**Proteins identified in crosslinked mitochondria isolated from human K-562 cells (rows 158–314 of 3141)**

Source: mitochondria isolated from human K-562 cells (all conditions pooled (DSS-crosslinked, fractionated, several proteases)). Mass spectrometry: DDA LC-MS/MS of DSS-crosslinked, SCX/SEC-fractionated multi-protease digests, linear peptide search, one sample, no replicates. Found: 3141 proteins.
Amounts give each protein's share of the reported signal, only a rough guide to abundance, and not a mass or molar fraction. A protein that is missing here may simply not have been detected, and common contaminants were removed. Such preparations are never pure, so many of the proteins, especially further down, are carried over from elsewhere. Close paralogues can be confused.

rank,symbol,description,abundance (ppm),known location
158,NDUFV1,"NADH dehydrogenase [ubiquinone] flavoprotein 1, mitochondrial",1000,mitochondrion
159,SPTBN1,"Spectrin beta chain, non-erythrocytic 1",1000,cytoplasm and cytoskeleton
160,PITRM1,"Presequence protease, mitochondrial",1000,mitochondrion
161,TUBA1B/TUBA4A,Tubulin alpha-1B chain,990,cytoplasm and cytoskeleton
162,NDUFAF2,NADH dehydrogenase [ubiquinone] 1 alpha subcomplex assembly factor 2,990,mitochondrion
163,TIMM44,Mitochondrial import inner membrane translocase subunit TIM44,970,mitochondrion
164,SLC25A13,"Electrogenic aspartate/glutamate antiporter SLC25A13, mitochondrial",970,mitochondrion
165,DARS2,"Aspartate--tRNA ligase, mitochondrial",970,mitochondrion
166,VAPA,Vesicle-associated membrane protein-associated protein A,960,endoplasmic reticulum and cell membrane
167,DAP3,Small ribosomal subunit protein mS29,960,mitochondrion
168,PDHA1,"Pyruvate dehydrogenase E1 component subunit alpha, somatic form, mitochondrial",950,mitochondrion
169,GRHPR,Glyoxylate reductase/hydroxypyruvate reductase,950,
170,TFB1M,"Dimethyladenosine transferase 1, mitochondrial",940,mitochondrion
171,CHCHD3,MICOS complex subunit MIC19,930,mitochondrion and cytoplasm
172,MRPS23,Small ribosomal subunit protein mS23,930,mitochondrion
173,TBRG4,FAST kinase domain-containing protein 4,920,mitochondrion
174,UGGT1,UDP-glucose:glycoprotein glucosyltransferase 1,920,endoplasmic reticulum
175,RCC1L,RCC1-like G exchanging factor-like protein,920,mitochondrion
176,MCCC1,"Methylcrotonoyl-CoA carboxylase subunit alpha, mitochondrial",910,mitochondrion
177,YARS2,"Tyrosine--tRNA ligase, mitochondrial",910,mitochondrion
178,CPT2,"Carnitine O-palmitoyltransferase 2, mitochondrial",910,mitochondrion
179,COLGALT1,Procollagen galactosyltransferase 1,900,endoplasmic reticulum
180,MSN,Moesin,900,cell membrane and cytoplasm
181,PTGES2,Prostaglandin E synthase 2,900,Golgi and cytoplasm
182,BANF1,Barrier-to-autointegration factor,890,nucleus and chromosome
183,DNAJC11,DnaJ homolog subfamily C member 11,880,mitochondrion
184,EMC1,ER membrane protein complex subunit 1,880,endoplasmic reticulum
185,IDH2,"Isocitrate dehydrogenase [NADP], mitochondrial",870,mitochondrion
186,RAB7A,Ras-related protein Rab-7a,860,cytoplasmic vesicle and phagosome membrane
187,RHOT2,Mitochondrial Rho GTPase 2,860,mitochondrion
188,MRPL15,Large ribosomal subunit protein uL15m,860,mitochondrion
189,AUP1,Lipid droplet-regulating VLDL assembly factor AUP1,860,endoplasmic reticulum and lipid droplet
190,COX5B,"Cytochrome c oxidase subunit 5B, mitochondrial",860,mitochondrion
191,NOMO2/NOMO3,BOS complex subunit NOMO2,850,endoplasmic reticulum
192,NDUFB6,NADH dehydrogenase [ubiquinone] 1 beta subcomplex subunit 6,850,mitochondrion
193,SARS2,"Serine--tRNA ligase, mitochondrial",830,mitochondrion
194,MRPS18B,Small ribosomal subunit protein mS40,820,mitochondrion
195,HIBADH,"3-hydroxyisobutyrate dehydrogenase, mitochondrial",820,mitochondrion
196,ACSL3,Fatty acid CoA ligase Acsl3,810,mitochondrion and peroxisome
197,C1QBP,"Complement component 1 Q subcomponent-binding protein, mitochondrial",810,mitochondrion and nucleus
198,FLOT1,Flotillin-1,800,cell membrane and endosome
199,YME1L1,ATP-dependent zinc metalloprotease YME1L1,800,mitochondrion
200,CHCHD2,Coiled-coil-helix-coiled-coil-helix domain-containing protein 2,790,nucleus and mitochondrion
201,PPOX,Protoporphyrinogen oxidase,790,mitochondrion
202,COX6B1,Cytochrome c oxidase subunit 6B1,790,mitochondrion
203,HMOX2,Heme oxygenase 2,780,microsome membrane and endoplasmic reticulum
204,NFS1,Cysteine desulfurase,770,mitochondrion and cytoplasm
205,MRPS7,Small ribosomal subunit protein uS7m,760,mitochondrion
206,AGK,"Acylglycerol kinase, mitochondrial",750,mitochondrion
207,ECI2,Enoyl-CoA delta isomerase 2,750,mitochondrion and peroxisome
208,DHODH,"Dihydroorotate dehydrogenase (quinone), mitochondrial",750,mitochondrion
209,GLS,"Glutaminase kidney isoform, mitochondrial",750,mitochondrion and cytoplasm
210,HINT2,Adenosine 5'-monophosphoramidase HINT2,750,mitochondrion
211,TMED10,Transmembrane emp24 domain-containing protein 10,750,endoplasmic reticulum and Golgi
212,POLRMT,"DNA-directed RNA polymerase, mitochondrial",750,mitochondrion
213,GFM1,"Elongation factor G, mitochondrial",740,mitochondrion
214,TIMM9,Mitochondrial import inner membrane translocase subunit Tim9,740,mitochondrion
215,GSTK1,Glutathione S-transferase kappa 1,740,peroxisome
216,SNAP29,Synaptosomal-associated protein 29,740,cytoplasm and Golgi
217,MRPL2,Large ribosomal subunit protein uL2m,730,mitochondrion
218,PPA2,"Inorganic pyrophosphatase 2, mitochondrial",720,mitochondrion
219,CRYZ,Quinone oxidoreductase,720,cytoplasm
220,CTSC,Dipeptidyl peptidase 1,720,lysosome
221,TMEM43,Transmembrane protein 43,720,endoplasmic reticulum and nucleus
222,MRPS35,Small ribosomal subunit protein mS35,710,mitochondrion
223,MRPL24,Large ribosomal subunit protein uL24m,710,mitochondrion
224,COX7A2,"Cytochrome c oxidase subunit 7A2, mitochondrial",710,mitochondrion
225,NDUFAF3,NADH dehydrogenase [ubiquinone] 1 alpha subcomplex assembly factor 3,710,nucleus and mitochondrion
226,UQCRQ,Cytochrome b-c1 complex subunit 8,710,mitochondrion
227,MOGS,Mannosyl-oligosaccharide glucosidase,700,endoplasmic reticulum
228,TUBA1A/TUBA1C/TUBA1B/…,Tubulin alpha-1A chain,700,cytoplasm and cytoskeleton
229,POR,NADPH--cytochrome P450 reductase,700,endoplasmic reticulum
230,PDHB,"Pyruvate dehydrogenase E1 component subunit beta, mitochondrial",690,mitochondrion
231,TXNRD2,"Thioredoxin reductase 2, mitochondrial",690,mitochondrion
232,MRPL4,Large ribosomal subunit protein uL4m,690,mitochondrion
233,ATP6V1A,V-type proton ATPase catalytic subunit A,680,cytoplasm and cytosol
234,ACOX1,Peroxisomal acyl-coenzyme A oxidase 1,680,peroxisome
235,HSP90AB1,Heat shock protein HSP 90-beta,670,cytoplasm and melanosome
236,MRPL1,Large ribosomal subunit protein uL1m,670,mitochondrion
237,SLC25A1,"Tricarboxylate transport protein, mitochondrial",670,mitochondrion
238,RPLP2,Large ribosomal subunit protein P2,670,
239,UQCRH/UQCRHL,"Cytochrome b-c1 complex subunit 6, mitochondrial",670,mitochondrion
240,GPD2,"Glycerol-3-phosphate dehydrogenase, mitochondrial",660,mitochondrion
241,ITGB1,Integrin beta-1,660,cell membrane and cell projection
242,PTCD3,Small ribosomal subunit protein mS39,660,mitochondrion
243,PCMT1,Protein-L-isoaspartate(D-aspartate) O-methyltransferase,650,cytoplasm and cytosol
244,MTPAP,"Poly(A) RNA polymerase, mitochondrial",640,cytoplasm and mitochondrion
245,PCCA,"Propionyl-CoA carboxylase alpha chain, mitochondrial",640,mitochondrion
246,COA3,"Cytochrome c oxidase assembly factor 3 homolog, mitochondrial",640,mitochondrion
247,SDF2L1,Stromal cell-derived factor 2-like protein 1,640,endoplasmic reticulum
248,SPTAN1,"Spectrin alpha chain, non-erythrocytic 1",640,cytoplasm and cytoskeleton
249,HSD17B10,3-hydroxyacyl-CoA dehydrogenase type-2,630,mitochondrion
250,ISOC2,Isochorismatase domain-containing protein 2,630,cytoplasm and nucleus
251,BCS1L,Mitochondrial chaperone BCS1,630,mitochondrion
252,SLC25A24,Mitochondrial adenyl nucleotide antiporter SLC25A24,620,mitochondrion
253,NDUFB4,NADH dehydrogenase [ubiquinone] 1 beta subcomplex subunit 4,610,mitochondrion
254,ATP5F1E,"ATP synthase F(1) complex subunit epsilon, mitochondrial",610,mitochondrion
255,SCCPDH,Saccharopine dehydrogenase-like oxidoreductase,600,
256,SRPRB,Signal recognition particle receptor subunit beta,600,endoplasmic reticulum
257,NDUFS3,"NADH dehydrogenase [ubiquinone] iron-sulfur protein 3, mitochondrial",600,mitochondrion
258,GAPDH,Glyceraldehyde-3-phosphate dehydrogenase,600,cytoplasm and cytosol
259,APOOL,MICOS complex subunit MIC27,600,mitochondrion
260,CLPB,Mitochondrial disaggregase,600,mitochondrion
261,SAMM50,Sorting and assembly machinery component 50 homolog,600,mitochondrion and cytoplasm
262,ERP29,Endoplasmic reticulum resident protein 29,590,endoplasmic reticulum and melanosome
263,IDH3B,"Isocitrate dehydrogenase [NAD] subunit beta, mitochondrial",590,mitochondrion
264,MRPL14,Large ribosomal subunit protein uL14m,590,mitochondrion
265,NCLN,BOS complex subunit NCLN,580,endoplasmic reticulum
266,PC,"Pyruvate carboxylase, mitochondrial",580,mitochondrion
267,NDUFA12,NADH dehydrogenase [ubiquinone] 1 alpha subcomplex subunit 12,580,mitochondrion
268,ACAD9,"Complex I assembly factor ACAD9, mitochondrial",580,mitochondrion
269,RAB10,Ras-related protein Rab-10,580,cytoplasmic vesicle membrane and Golgi
270,TIMM10,Mitochondrial import inner membrane translocase subunit Tim10,580,mitochondrion
271,PGK1,Phosphoglycerate kinase 1,570,cytoplasm and cytosol
272,MRPL3,Large ribosomal subunit protein uL3m,560,mitochondrion
273,NDUFV2,"NADH dehydrogenase [ubiquinone] flavoprotein 2, mitochondrial",560,mitochondrion
274,EMD,Emerin,560,nucleus
275,EPB41,Protein 4.1,550,cytoplasm and cytoskeleton
276,MRPL38,Large ribosomal subunit protein mL38,550,mitochondrion
277,ALDH6A1,"Methylmalonate-semialdehyde/malonate-semialdehyde dehydrogenase [acylating], mitochondrial",550,mitochondrion
278,ALDOA,Fructose-bisphosphate aldolase A,550,cytoplasm and myofibril
279,GNB2,Guanine nucleotide-binding protein G(I)/G(S)/G(T) subunit beta-2,550,cytoplasm and perinuclear region
280,CYB5R3,NADH-cytochrome b5 reductase 3,540,endoplasmic reticulum and mitochondrion
281,TFRC,Transferrin receptor protein 1,540,cell membrane and melanosome
282,SCRIB,Protein scribble homolog,520,cell membrane and cell junction
283,BAG2,BAG family molecular chaperone regulator 2,520,
284,TXN2,"Thioredoxin, mitochondrial",510,mitochondrion
285,TMX1,Thioredoxin-related transmembrane protein 1,510,endoplasmic reticulum and mitochondrion
286,TFAM,"Transcription factor A, mitochondrial",510,mitochondrion
287,BCAT2,"Branched-chain-amino-acid aminotransferase, mitochondrial",510,mitochondrion
288,HCCS,Holocytochrome c-type synthase,510,mitochondrion and membrane
289,ABCB7,"Iron-sulfur clusters transporter ABCB7, mitochondrial",510,mitochondrion
290,ATP5IF1,"ATPase inhibitor, mitochondrial",500,mitochondrion
291,MRPS18A,Large ribosomal subunit protein mL66,500,mitochondrion
292,LMAN1,Protein ERGIC-53,500,endoplasmic reticulum and Golgi
293,SEC63,Translocation protein SEC63 homolog,500,endoplasmic reticulum
294,RPL4,Large ribosomal subunit protein uL4,500,cytoplasm
295,ANXA6,Annexin A6,500,cytoplasm and melanosome
296,MRPS2,Small ribosomal subunit protein uS2m,500,mitochondrion
297,ABHD11,sn-1-specific diacylglycerol lipase ABHD11,500,mitochondrion
298,AARS2,"Alanine--tRNA ligase, mitochondrial",500,mitochondrion
299,SLC7A5,Large neutral amino acids transporter small subunit 1,500,apical cell membrane and cell membrane
300,MRPS10,Small ribosomal subunit protein uS10m,500,mitochondrion
301,RALA,Ras-related protein Ral-A,490,cell membrane and cleavage furrow
302,NDUFA10,"NADH dehydrogenase [ubiquinone] 1 alpha subcomplex subunit 10, mitochondrial",490,mitochondrion
303,GARS1,Glycine--tRNA ligase,490,cytoplasm and cell projection
304,SERPINB7,Serpin B7,490,cytoplasm
305,MMUT,"Methylmalonyl-CoA mutase, mitochondrial",480,mitochondrion and cytoplasm
306,MRPL45,Large ribosomal subunit protein mL45,480,mitochondrion
307,NDUFS6,"NADH dehydrogenase [ubiquinone] iron-sulfur protein 6, mitochondrial",480,mitochondrion
308,PPIA,Peptidyl-prolyl cis-trans isomerase A,480,cytoplasm and secreted
309,MRPL57,Large ribosomal subunit protein mL63,470,mitochondrion
310,P4HA1,Prolyl 4-hydroxylase subunit alpha-1,470,endoplasmic reticulum
311,PLOD3,Multifunctional procollagen lysine hydroxylase and glycosyltransferase LH3,470,rough endoplasmic reticulum and endoplasmic reticulum
312,SPCS2,Signal peptidase complex subunit 2,470,endoplasmic reticulum
313,L2HGDH,"L-2-hydroxyglutarate dehydrogenase, mitochondrial",470,mitochondrion
314,MCAT,"Malonyl-CoA-acyl carrier protein transacylase, mitochondrial",470,mitochondrion